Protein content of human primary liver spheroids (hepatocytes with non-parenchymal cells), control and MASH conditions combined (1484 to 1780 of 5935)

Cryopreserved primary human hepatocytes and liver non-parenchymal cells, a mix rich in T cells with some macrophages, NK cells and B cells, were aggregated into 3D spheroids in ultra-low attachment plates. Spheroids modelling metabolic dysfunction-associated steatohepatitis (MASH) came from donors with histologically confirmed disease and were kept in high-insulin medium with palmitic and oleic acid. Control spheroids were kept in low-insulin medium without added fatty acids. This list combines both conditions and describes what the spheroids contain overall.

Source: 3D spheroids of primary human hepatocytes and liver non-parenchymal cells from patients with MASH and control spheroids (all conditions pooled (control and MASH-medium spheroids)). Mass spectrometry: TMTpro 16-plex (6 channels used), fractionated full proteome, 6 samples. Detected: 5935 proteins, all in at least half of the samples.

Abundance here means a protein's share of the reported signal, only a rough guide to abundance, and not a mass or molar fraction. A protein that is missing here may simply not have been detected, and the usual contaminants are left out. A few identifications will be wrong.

TWF2 (Twinfilin-2): 0.011%; ABCC6 (ATP-binding cassette sub-family C member 6): 0.011%; C7 (Complement component C7): 0.011%; GMFB (Glia maturation factor beta): 0.011%; SRRM2 (Serine/arginine repetitive matrix protein 2): 0.011%; PDAP1 (28 kDa heat- and acid-stable phosphoprotein): 0.011%; TMEM70 (Transmembrane protein 70, mitochondrial): 0.011%; GALE (UDP-glucose 4-epimerase): 0.011%; BCKDHB (2-oxoisovalerate dehydrogenase subunit beta, mitochondrial): 0.011%; ACACA (Acetyl-CoA carboxylase 1): 0.011%; B2M (Beta-2-microglobulin): 0.011%; BAG2 (BAG family molecular chaperone regulator 2): 0.011%; CHAMP1 (Chromosome alignment-maintaining phosphoprotein 1): 0.011%; RBP4 (Retinol-binding protein 4): 0.011%; ECHDC2 (Enoyl-CoA hydratase domain-containing protein 2, mitochondrial): 0.011%; NAPRT (Nicotinate phosphoribosyltransferase): 0.011%; ATP13A1 (Endoplasmic reticulum transmembrane helix translocase): 0.011%; ERG28 (Ergosterol biosynthetic protein 28 homolog): 0.011%; HACD3 (Very-long-chain (3R)-3-hydroxyacyl-CoA dehydratase 3): 0.011%; CLPP (ATP-dependent Clp protease proteolytic subunit, mitochondrial): 0.011%; ARF5 (ADP-ribosylation factor 5): 0.011%; FNDC3A (Fibronectin type-III domain-containing protein 3A): 0.011%.
PSMB8 (Proteasome subunit beta type-8): 0.011%; CA2 (Carbonic anhydrase 2): 0.011%; ABCB8 (Mitochondrial potassium channel ATP-binding subunit): 0.011%; ABLIM3 (Actin-binding LIM protein 3): 0.011%; ELAVL1 (ELAV-like protein 1): 0.011%; EIF4A2 (Eukaryotic initiation factor 4A-II): 0.011%; NLN (Neurolysin, mitochondrial): 0.011%; CCDC51 (Mitochondrial potassium channel): 0.011%; SNRPD2 (Small nuclear ribonucleoprotein Sm D2): 0.011%; GLRX3 (Glutaredoxin-3): 0.011%; ERC1 (ELKS/Rab6-interacting/CAST family member 1): 0.011%; EGFR (Epidermal growth factor receptor): 0.011%; UFD1 (Ubiquitin recognition factor in ER-associated degradation protein 1): 0.011%; BAG3 (BAG family molecular chaperone regulator 3): 0.011%; P3H1 (Prolyl 3-hydroxylase 1): 0.011%; CHMP4B (Charged multivesicular body protein 4b): 0.011%; PPP2R2A (Serine/threonine-protein phosphatase 2A 55 kDa regulatory subunit B alpha isoform): 0.011%; RPS17 (Small ribosomal subunit protein eS17): 0.011%; SAMHD1 (Deoxynucleoside triphosphate triphosphohydrolase SAMHD1): 0.011%; APOL3 (Apolipoprotein L3): 0.011%; GNAQ (Guanine nucleotide-binding protein G(q) subunit alpha): 0.011%; MRPS7 (Small ribosomal subunit protein uS7m): 0.011%.
BAZ2B (Bromodomain adjacent to zinc finger domain protein 2B): 0.011%; RPL14 (Large ribosomal subunit protein eL14): 0.011%; RPS12 (Small ribosomal subunit protein eS12): 0.011%; DBNL (Drebrin-like protein): 0.011%; MFN2 (Mitofusin-2): 0.011%; VPS13C (Intermembrane lipid transfer protein VPS13C): 0.011%; PSMD7 (26S proteasome non-ATPase regulatory subunit 7): 0.011%; XDH (Xanthine dehydrogenase/oxidase): 0.011%; TMEM33 (Transmembrane protein 33): 0.011%; DERL1 (Derlin-1): 0.011%; FUNDC2 (FUN14 domain-containing protein 2): 0.011%; BAG6 (Large proline-rich protein BAG6): 0.011%; ECPAS (Proteasome adapter and scaffold protein ECM29): 0.011%; SMC1A (Structural maintenance of chromosomes protein 1A): 0.011%; TMED5 (Transmembrane emp24 domain-containing protein 5): 0.011%; SEC24B (Protein transport protein Sec24B): 0.011%; FBL (rRNA 2'-O-methyltransferase fibrillarin): 0.011%; VPS26A (Vacuolar protein sorting-associated protein 26A): 0.011%; USP7 (Ubiquitin carboxyl-terminal hydrolase 7): 0.011%; VTA1 (Vacuolar protein sorting-associated protein VTA1 homolog): 0.011%; HAAO (3-hydroxyanthranilate 3,4-dioxygenase): 0.011%; CORO1C (Coronin-1C): 0.011%.
PDXK (Pyridoxal kinase): 0.011%; TUBB2A/TUBB2B (Tubulin beta-2A chain): 0.011%; EPB41 (Protein 4.1): 0.011%; APEX1 (DNA repair nuclease/redox regulator APEX1): 0.011%; CUL4B (Cullin-4B): 0.011%; SQSTM1 (Sequestosome-1): 0.011%; AS3MT (Arsenite methyltransferase): 0.011%; PAICS (Bifunctional phosphoribosylaminoimidazole carboxylase/phosphoribosylaminoimidazole succinocarboxamide synthetase): 0.011%; PMPCB (Mitochondrial-processing peptidase subunit beta): 0.011%; EI24 (Etoposide-induced protein 2.4 homolog): 0.011%; GNMT (Glycine N-methyltransferase): 0.011%; FABP4 (Fatty acid-binding protein, adipocyte): 0.011%; GORASP2 (Golgi reassembly-stacking protein 2): 0.011%; ABCA6 (ATP-binding cassette sub-family A member 6): 0.011%; PDS5A (Sister chromatid cohesion protein PDS5 homolog A): 0.011%; C8G (Complement component C8 gamma chain): 0.011%; OS9 (Protein OS-9): 0.011%; UGT1A1 (UDP-glucuronosyltransferase 1A1): 0.011%; ERMP1 (Endoplasmic reticulum metallopeptidase 1): 0.011%; HSD17B8 ((3R)-3-hydroxyacyl-CoA dehydrogenase): 0.011%; RSL1D1 (Ribosomal L1 domain-containing protein 1): 0.011%; NCK1 (SH2/SH3 adapter protein NCK1): 0.011%.
TAX1BP1 (Tax1-binding protein 1): 0.011%; S100A13 (Protein S100-A13): 0.011%; DPM1 (Dolichol-phosphate mannosyltransferase subunit 1): 0.011%; UGT2B17 (UDP-glucuronosyltransferase 2B17): 0.011%; PDHX (Pyruvate dehydrogenase protein X component, mitochondrial): 0.011%; ABCB7 (Iron-sulfur clusters transporter ABCB7, mitochondrial): 0.011%; EPS15 (Epidermal growth factor receptor substrate 15): 0.011%; CCDC90B (Coiled-coil domain-containing protein 90B, mitochondrial): 0.011%; CNBP (CCHC-type zinc finger nucleic acid binding protein): 0.01%; RTKN (Rhotekin): 0.01%; IST1 (IST1 homolog): 0.01%; CCDC50 (Coiled-coil domain-containing protein 50): 0.01%; RAB13 (Ras-related protein Rab-13): 0.01%; HNRNPAB (Heterogeneous nuclear ribonucleoprotein A/B): 0.01%; TOR1A (Torsin-1A): 0.01%; DIAPH2 (Protein diaphanous homolog 2): 0.01%; NDUFS2 (NADH dehydrogenase [ubiquinone] iron-sulfur protein 2, mitochondrial): 0.01%; TTLL12 (Tubulin--tyrosine ligase-like protein 12): 0.01%; DNAJC13 (DnaJ homolog subfamily C member 13): 0.01%; EPB41L2 (Band 4.1-like protein 2): 0.01%; TAP2 (Antigen peptide transporter 2): 0.01%; WASHC5 (WASH complex subunit 5): 0.01%.
U2AF1 (Splicing factor U2AF 35 kDa subunit): 0.01%; SYNGR2 (Synaptogyrin-2): 0.01%; UBE2M (NEDD8-conjugating enzyme Ubc12): 0.01%; UACA (Uveal autoantigen with coiled-coil domains and ankyrin repeats): 0.01%; HDHD3 (Haloacid dehalogenase-like hydrolase domain-containing protein 3): 0.01%; MEMO1 (Protein MEMO1): 0.01%; KDELR1/KDELR2 (ER lumen protein-retaining receptor 1): 0.01%; NT5C3A (Cytosolic 5'-nucleotidase 3A): 0.01%; SNRPN/SNRPB (Small nuclear ribonucleoprotein-associated protein N): 0.01%; AHSA1 (Activator of 90 kDa heat shock protein ATPase homolog 1): 0.01%; PRMT1 (Protein arginine N-methyltransferase 1): 0.01%; PNPO (Pyridoxine-5'-phosphate oxidase): 0.01%; SIGMAR1 (Sigma non-opioid intracellular receptor 1): 0.01%; PSMB2 (Proteasome subunit beta type-2): 0.01%; CRP (C-reactive protein): 0.01%; OCIAD2 (OCIA domain-containing protein 2): 0.01%; MAPRE1 (Microtubule-associated protein RP/EB family member 1): 0.01%; CLCC1 (Chloride channel CLIC-like protein 1): 0.01%; GGT1/GGT3P (Glutathione hydrolase 1 proenzyme): 0.01%; PEX3 (Peroxisomal biogenesis factor 3): 0.01%; C8A (Complement component C8 alpha chain): 0.01%; C6 (Complement component C6): 0.01%.
EIF4A3 (Eukaryotic initiation factor 4A-III): 0.01%; APOC2 (Apolipoprotein C-II): 0.01%; NUP210 (Nuclear pore membrane glycoprotein 210): 0.01%; CLMN (Calmin): 0.01%; PRPF40A (Pre-mRNA-processing factor 40 homolog A): 0.01%; PTER (N-acetyltaurine hydrolase): 0.01%; PLXNB2 (Plexin-B2): 0.01%; SPP1 (Osteopontin): 0.01%; PICALM (Phosphatidylinositol-binding clathrin assembly protein): 0.01%; ACOT13 (Acyl-coenzyme A thioesterase 13): 0.01%; SP100 (Nuclear autoantigen Sp-100): 0.01%; ARL6IP5 (PRA1 family protein 3): 0.01%; RPS15 (Small ribosomal subunit protein uS19): 0.01%; CMAS (N-acylneuraminate cytidylyltransferase): 0.01%; GIGYF2 (GRB10-interacting GYF protein 2): 0.01%; ATP6V1E1/ATP6V1E2 (V-type proton ATPase subunit E 1): 0.01%; CAPN5 (Calpain-5): 0.01%; HSPB6 (Heat shock protein beta-6): 0.01%; SLC33A1 (Acetyl-coenzyme A transporter 1): 0.01%; COLGALT1 (Procollagen galactosyltransferase 1): 0.01%; TMEM43 (Transmembrane protein 43): 0.01%; MSRA (Mitochondrial peptide methionine sulfoxide reductase): 0.01%.
PRPS1 (Ribose-phosphate pyrophosphokinase 1): 0.01%; UGT2A3 (UDP-glucuronosyltransferase 2A3): 0.01%; ITGA5 (Integrin alpha-5): 0.01%; SFXN3 (Sideroflexin-3): 0.01%; PHKA2 (Phosphorylase b kinase regulatory subunit alpha, liver isoform): 0.0099%; SCRIB (Protein scribble homolog): 0.0099%; NBAS (NBAS subunit of NRZ tethering complex): 0.0099%; CLIC4 (Chloride intracellular channel protein 4): 0.0099%; AP2A2 (AP-2 complex subunit alpha-2): 0.0099%; KANK2 (KN motif and ankyrin repeat domain-containing protein 2): 0.0098%; EHD4 (EH domain-containing protein 4): 0.0098%; RER1 (Protein RER1): 0.0098%; CERS2 (Ceramide synthase 2): 0.0098%; SYNJ2BP (Synaptojanin-2-binding protein): 0.0098%; TUBA4A (Tubulin alpha-4A chain): 0.0098%; ARGLU1 (Arginine and glutamate-rich protein 1): 0.0098%; SLC16A1 (Monocarboxylate transporter 1): 0.0098%; LCP1 (Plastin-2): 0.0098%; MRPL37 (Large ribosomal subunit protein mL37): 0.0098%; G3BP1 (Ras GTPase-activating protein-binding protein 1): 0.0098%; GALT (Galactose-1-phosphate uridylyltransferase): 0.0097%; C1R (Complement C1r subcomponent): 0.0097%.
ELOC (Elongin-C): 0.0097%; ICAM1 (Intercellular adhesion molecule 1): 0.0097%; NDUFB5 (NADH dehydrogenase [ubiquinone] 1 beta subcomplex subunit 5, mitochondrial): 0.0097%; HMGA1 (High mobility group protein HMG-I/HMG-Y): 0.0097%; SLK (STE20-like serine/threonine-protein kinase): 0.0096%; IGFBP3 (Insulin-like growth factor-binding protein 3): 0.0096%; ABHD16A (Phosphatidylserine lipase ABHD16A): 0.0096%; CARHSP1 (Calcium-regulated heat-stable protein 1): 0.0096%; CACYBP (Calcyclin-binding protein): 0.0096%; SARS2 (Serine--tRNA ligase, mitochondrial): 0.0096%; CCDC6 (Coiled-coil domain-containing protein 6): 0.0096%; BCO2 (Carotenoid-cleaving dioxygenase, mitochondrial): 0.0095%; DDX17 (Probable ATP-dependent RNA helicase DDX17): 0.0095%; MAP2K2 (Dual specificity mitogen-activated protein kinase kinase 2): 0.0095%; HACD2 (Very-long-chain (3R)-3-hydroxyacyl-CoA dehydratase 2): 0.0095%; IPO5 (Importin-5): 0.0095%; CAP2 (Adenylyl cyclase-associated protein 2): 0.0095%; KPNA1 (Importin subunit alpha-5): 0.0095%; ACIN1 (Apoptotic chromatin condensation inducer in the nucleus): 0.0095%; SNCG (Gamma-synuclein): 0.0094%; UBE2N/UBE2NL (Ubiquitin-conjugating enzyme E2 N): 0.0094%; MECR (Enoyl-[acyl-carrier-protein] reductase, mitochondrial): 0.0094%.
LGALS3 (Galectin-3): 0.0094%; DTNA (Dystrobrevin alpha): 0.0094%; SNX9 (Sorting nexin-9): 0.0094%; PLS1 (Plastin-1): 0.0094%; GLS (Glutaminase kidney isoform, mitochondrial): 0.0093%; SNX2 (Sorting nexin-2): 0.0093%; CD81 (CD81 antigen): 0.0093%; BSN (Protein bassoon): 0.0093%; LNPK (Endoplasmic reticulum junction formation protein lunapark): 0.0093%; SUGT1 (Protein SGT1 homolog): 0.0093%; TSTD1 (Thiosulfate:glutathione sulfurtransferase): 0.0093%; CD63 (CD63 antigen): 0.0093%; RAB35 (Ras-related protein Rab-35): 0.0093%; FBLN5 (Fibulin-5): 0.0093%; SART3 (Spliceosome associated factor 3, U4/U6 recycling protein): 0.0093%; ELMOD2 (ELMO domain-containing protein 2): 0.0093%; SUB1 (Activated RNA polymerase II transcriptional coactivator p15): 0.0092%; BASP1 (Brain acid soluble protein 1): 0.0092%; GALK2 (N-acetylgalactosamine kinase): 0.0092%; ATAD1 (Outer mitochondrial transmembrane helix translocase): 0.0092%; ARFGAP2 (ADP-ribosylation factor GTPase-activating protein 2): 0.0092%; API5 (Apoptosis inhibitor 5): 0.0092%.
NUP107 (Nuclear pore complex protein Nup107): 0.0092%; GCSH (Glycine cleavage system H protein, mitochondrial): 0.0092%; SH3BGRL (Adapter SH3BGRL): 0.0092%; CAD (Multifunctional protein CAD): 0.0092%; TBL2 (Transducin beta-like protein 2): 0.0092%; DDX6 (Probable ATP-dependent RNA helicase DDX6): 0.0092%; HOOK1 (Protein Hook homolog 1): 0.0091%; CDK5RAP3 (CDK5 regulatory subunit-associated protein 3): 0.0091%; PTPRF (Receptor-type tyrosine-protein phosphatase F): 0.0091%; MTOR (Serine/threonine-protein kinase mTOR): 0.0091%; GOLGA5 (Golgin subfamily A member 5): 0.0091%; PLPBP (Pyridoxal phosphate homeostasis protein): 0.0091%; USP47 (Ubiquitin carboxyl-terminal hydrolase 47): 0.0091%; GYG2 (Glycogenin-2): 0.0091%; ABLIM1 (Actin-binding LIM protein 1): 0.0091%; TMOD3 (Tropomodulin-3): 0.009%; NDUFS7 (NADH dehydrogenase [ubiquinone] iron-sulfur protein 7, mitochondrial): 0.009%; RPS28 (Small ribosomal subunit protein eS28): 0.009%; FN3K (Fructosamine-3-kinase): 0.009%; SKP1 (S-phase kinase-associated protein 1): 0.009%; CIAPIN1 (Anamorsin): 0.009%; SCAMP3 (Secretory carrier-associated membrane protein 3): 0.009%.
NUCKS1 (Nuclear ubiquitous casein and cyclin-dependent kinase substrate 1): 0.009%; AMPD2 (AMP deaminase 2): 0.009%; NUP98 (Nuclear pore complex protein Nup98-Nup96): 0.009%; SLTM (SAFB-like transcription modulator): 0.009%; RPL22 (Large ribosomal subunit protein eL22): 0.009%; RSU1 (Ras suppressor protein 1): 0.009%; PDCD6 (Programmed cell death protein 6): 0.009%; WASHC4 (WASH complex subunit 4): 0.009%; CRTAP (Cartilage-associated protein): 0.0089%; SEC16A (Protein transport protein Sec16A): 0.0089%; HSPH1 (Heat shock protein 105 kDa): 0.0089%; MAT2A (S-adenosylmethionine synthase isoform type-2): 0.0089%; ATXN2L (Ataxin-2-like protein): 0.0089%; ASCC3 (Activating signal cointegrator 1 complex subunit 3): 0.0089%; ETF1 (Eukaryotic peptide chain release factor subunit 1): 0.0089%; ATL2 (Atlastin-2): 0.0089%; SEC13 (Protein SEC13 homolog): 0.0089%; AGPAT2 (1-acyl-sn-glycerol-3-phosphate acyltransferase beta): 0.0089%; HNRNPR (Heterogeneous nuclear ribonucleoprotein R): 0.0088%; RPL38 (Large ribosomal subunit protein eL38): 0.0088%; LARP1 (La-related protein 1): 0.0088%; CFHR1 (Complement factor H-related protein 1): 0.0088%.
CTSS (Cathepsin S): 0.0088%; PHYKPL (5-phosphohydroxy-L-lysine phospho-lyase): 0.0088%; NHERF2 (Na(+)/H(+) exchange regulatory cofactor NHE-RF2): 0.0088%; U2AF2 (Splicing factor U2AF 65 kDa subunit): 0.0087%; PPP2CB (Serine/threonine-protein phosphatase 2A catalytic subunit beta isoform): 0.0087%; MTA2 (Metastasis-associated protein MTA2): 0.0087%; CLTB (Clathrin light chain B): 0.0087%; AGK (Acylglycerol kinase, mitochondrial): 0.0087%; CBX3 (Chromobox protein homolog 3): 0.0087%; THEM6 (Protein THEM6): 0.0087%; MYBBP1A (Myb-binding protein 1A): 0.0087%; DYNC1I2 (Cytoplasmic dynein 1 intermediate chain 2): 0.0087%; CTSA (Lysosomal protective protein): 0.0087%; CRYM (Ketimine reductase mu-crystallin): 0.0087%; NME3 (Nucleoside diphosphate kinase 3): 0.0086%; ABHD6 (Monoacylglycerol lipase ABHD6): 0.0086%; CUL5 (Cullin-5): 0.0086%; CYCS (Cytochrome c): 0.0086%; CLPB (Mitochondrial disaggregase): 0.0086%; UBXN4 (UBX domain-containing protein 4): 0.0086%; NDUFV2 (NADH dehydrogenase [ubiquinone] flavoprotein 2, mitochondrial): 0.0086%; MAP7 (Ensconsin): 0.0086%.
TM9SF4 (Transmembrane 9 superfamily member 4): 0.0086%; PCSK6 (Proprotein convertase subtilisin/kexin type 6): 0.0086%; ERGIC3 (Endoplasmic reticulum-Golgi intermediate compartment protein 3): 0.0085%; WNK1 (Serine/threonine-protein kinase WNK1): 0.0085%; CC2D1A (Coiled-coil and C2 domain-containing protein 1A): 0.0085%; CYC1 (Cytochrome c1, heme protein, mitochondrial): 0.0085%; PFDN2 (Prefoldin subunit 2): 0.0085%; ALCAM (CD166 antigen): 0.0085%; ERH (Enhancer of rudimentary homolog): 0.0085%; RANGAP1 (Ran GTPase-activating protein 1): 0.0085%; MSMO1 (Methylsterol monooxygenase 1): 0.0085%.